A0A131XUM8 (RRM domain-containing protein), Ixodes ricinus

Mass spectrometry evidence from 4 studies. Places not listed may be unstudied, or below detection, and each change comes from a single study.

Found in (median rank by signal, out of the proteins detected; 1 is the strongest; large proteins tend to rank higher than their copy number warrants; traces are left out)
- midgut; no. 140 of 800 (3 studies, 130 to 340)
- hemocytes; no. 130 of 220 (1 study)

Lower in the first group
- 1 day of feeding vs unfed [midgut of adult female Ixodes ricinus ticks]: 2.1-fold (n=3)
- 3 days of feeding vs unfed [midgut of adult female Ixodes ricinus ticks]: 2.9-fold (n=3)
- 5 days of feeding vs unfed [midgut of adult female Ixodes ricinus ticks]: 2.2-fold (n=3)